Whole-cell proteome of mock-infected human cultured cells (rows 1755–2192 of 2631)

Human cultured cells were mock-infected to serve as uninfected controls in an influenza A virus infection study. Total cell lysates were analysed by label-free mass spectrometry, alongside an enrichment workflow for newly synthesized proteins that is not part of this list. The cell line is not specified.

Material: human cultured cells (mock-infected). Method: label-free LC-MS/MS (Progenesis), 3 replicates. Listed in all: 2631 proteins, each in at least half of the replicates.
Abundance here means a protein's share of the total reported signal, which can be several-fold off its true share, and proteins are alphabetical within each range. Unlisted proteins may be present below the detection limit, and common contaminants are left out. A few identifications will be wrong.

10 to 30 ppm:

* AAAS
* ABCF2
* ABHD17B
* ABRACL
* ACBD5
* ACOT1
* ACOT7
* ADGRE5
* ADISSP
* ADSL
* AFG3L2
* AGPAT5
* AIFM2
* AIP
* AKAP1
* AKR1A1
* ALDH5A1
* ALG1
* ALG2
* ANAPC7
* ANXA7
* AP1B1
* AP1M1
* APOBEC3C
* APOO
* ARFIP1
* ARHGAP1
* ARL2
* ARPC1A
* ARPC5L
* ASNS
* ATP13A1
* ATP2C1
* ATP5MJ
* ATP6AP2
* ATP6V0A1
* ATP6V1C1
* ATPAF2
* BAG5
* BAIAP2L1
* BAX
* BCAS2
* BPHL
* BZW1
* C8orf82
* CAMK2D
* CARS1
* CASK
* CAVIN3
* CCNT1
* CD38
* CD68
* CDC16
* CDCP1
* CDK11A
* CDK12
* CDKN2AIP
* CHCHD1
* CHCHD5
* CHMP4B
* CHRAC1
* CIAO1
* CIAPIN1
* CIRBP
* CLCC1
* CLMN
* CLPTM1L
* CMC1
* CMC2
* CNN2
* CNOT1
* CNPY3
* COA7
* COIL
* COPG2
* COPS7A
* COPS7B
* CORO1B
* CPSF3
* CRAT
* CREB1
* CRTAP
* CSNK2A2
* CTBP1
* CUL3
* CUSTOS
* CWC22
* CWC27
* CWF19L1
* DBNL
* DCUN1D1
* DDX41
* DDX49
* DHCR24
* DHX16
* DNAJB4
* DNAJB6
* DNAJC10
* DNAJC11
* DPP7
* DRAP1
* DTD1
* DYNLT3
* EARS2
* ECPAS
* ELOVL1
* EMC3
* EML4
* ENAH
* ENO2
* EPN1
* ERBIN
* ERLEC1
* EXD2
* EXOC4
* EXOSC1
* EXOSC10
* EXOSC6
* EXOSC8
* F11R
* FAM162A
* FAR1
* FASTKD2
* FECH
* FHL2
* FKBP5
* FLAD1
* FLII
* FMR1
* FOXK1
* FTO
* GAA
* GALE
* GATAD2B
* GBE1
* GDAP1
* GEMIN4/RTTN
* GLA
* GLB1
* GLYR1
* GMFB
* GNA11
* GNAQ
* GNPDA1
* GOLGA2
* GOLIM4
* GOLPH3
* GPATCH4
* GPKOW
* GPX8
* GRB2
* GSK3A
* GTF2B
* GTF2E1
* GTF3C1
* H1-0
* HARS2
* HDHD3
* HERC4
* HIBCH
* HLA-B
* HLA-C
* HMGCL
* HMGCS1
* HMGN1
* HSPA14
* HSPA1L
* IAH1
* IDI1
* IGF2BP3
* INTS3
* IPO4
* ITGA6
* ITGB4
* JPT2
* KIF23
* KLC2
* KRI1
* LAMTOR2
* LEO1
* LIG3
* LPP
* LRRC47
* LSG1
* LSM4
* LSM8
* LUC7L
* LUZP1
* LYPLA1
* MACF1
* MAFF
* MAGT1
* MAP2K1
* MAP2K4
* MAPK1
* MARCHF5
* ME1
* ME3
* MEAK7
* MFAP1
* MFSD5
* MGLL
* MIA2
* MICU2
* MID1
* MINPP1
* MNAT1
* MPZL1
* MRC2
* MRPL13
* MRPL15
* MRPL17
* MRPL24
* MRPL27
* MRPL3
* MRPL43
* MRPL47
* MRPS10
* MRPS14
* MRPS18A
* MRPS2
* MRPS25
* MRPS26
* MRPS30
* MRPS6
* MRPS7
* MRRF
* MSMO1
* MT-ND4
* MTA1
* MTPAP
* MYCBP
* MYEF2
* MYO18A
* NAA10
* NAA15
* NCAPD2
* NCAPG
* NCOA5
* NDUFA7
* NDUFAF3
* NDUFAF4
* NECTIN2
* NELFA
* NELFB
* NELFE
* NLE1
* NMT1
* NNT
* NOC4L
* NOL10
* NOP16
* NT5C2
* NUDT19
* NUP188/MCOLN3
* NUP85
* NXF1
* OGT
* OXLD1
* P4HA1
* P4HA2
* PABPC4
* PACSIN2
* PALM2AKAP2
* PAPOLA
* PAPSS1
* PAPSS2
* PARN
* PAWR
* PBDC1
* PCID2
* PCMT1
* PCYT1A
* PDE12
* PDHX
* PDXDC1
* PEX11B
* PFDN1
* PFDN6
* PGLS
* PGM2
* PIP4P1
* PIR
* PLRG1
* PML
* PMM2
* POLDIP3
* POLR2H
* POLRMT
* PPID
* PPIL1
* PPIL4
* PPP1R7
* PPP5C
* PRC1
* PRCC
* PRKAR1A
* PRKRA
* PRMT5
* PRPF3
* PRPF38A
* PRPF39
* PRPS1
* PRRC2C
* PRXL2A
* PSMD10
* PSMD9
* PTDSS1
* PTPA
* PTPN11
* PURA
* PUS1
* PUS7
* PXN
* RAB32
* RAB6C
* RAB8A/RAB8B
* RAB9A
* RACGAP1
* RAD21
* RAD23A
* RAP2B
* RBBP5
* RBM42
* RBM47
* RCL1
* RCOR1
* RDH14
* RFC2
* RFC4
* RFC5
* RHOT2
* RIDA
* RING1
* RIOX2
* RMDN1/MERTK
* RNF113A
* RNF20
* ROCK2
* RPF2
* RPL7L1
* RPP40
* RPRD1A
* RRAS2
* RSF1
* RSU1
* S100A16
* SACM1L
* SAFB2
* SCAF1
* SCAF4
* SCAF8
* SDHC
* SEC23A
* SEC31A
* SEC61B
* SEC63
* SEH1L
* SEPTIN10
* SERPINB1
* SERPINB6
* SGPL1
* SH3KBP1
* SIPA1L3
* SLC16A2
* SLC16A3
* SLC25A4
* SLC27A2
* SLC35A4
* SLC35B2
* SLC35E1
* SLC35F6
* SLC38A2
* SMAD9
* SMARCA1
* SMARCA5
* SMARCB1
* SMARCC1
* SMARCE1
* SMC2
* SMCHD1
* SMN1
* SNX12
* SNX6
* SPNS1
* SRI
* STRBP
* STX4
* STX8
* STXBP3
* SUN1
* TACC1
* TAPBP
* TBL1XR1
* TCEAL4
* TEFM
* THOC3
* THOC5
* THOP1
* TIMM22
* TIMMDC1
* TIPRL
* TMEM106B
* TMEM167A
* TMX3
* TNFRSF10B
* TNFRSF10D
* TPP2
* TRIM16
* TSEN34
* TSNAX
* TST
* TTC19
* TUBAL3
* TUBB6
* TWF2
* TXNDC15
* TYSND1
* UBA3
* UBLCP1
* UBR5
* UNC93B1
* UPP1
* USP3
* UTP14A
* UTP3
* UTP6
* VBP1
* VKORC1L1
* VRK1
* WBP2
* WFS1
* XPO7
* XRCC1
* YIF1A
* ZC3H11A
* ZFP91
* ZYX